## Pyruvate dehydrogenase E1 component subunit beta (LOC541705) in Zea mays

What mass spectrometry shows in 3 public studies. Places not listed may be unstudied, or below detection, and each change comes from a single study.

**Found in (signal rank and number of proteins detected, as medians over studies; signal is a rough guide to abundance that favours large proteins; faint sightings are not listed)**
- root  rank 360 of 1000 (3 studies, 69 to 360)
- leaf  rank 670 of 1400 (2 studies, 480 to 860)

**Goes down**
- PEG osmotic stress vs control in tolerant line — leaves of popcorn maize seedlings of the osmotic-tolerant inbred line 1824-2 — 2.4-fold (n=3)
- PEG osmotic stress vs control in sensitive line — leaves of popcorn maize seedlings of the osmotic-sensitive inbred line 1877-3 — 1.7-fold (n=3)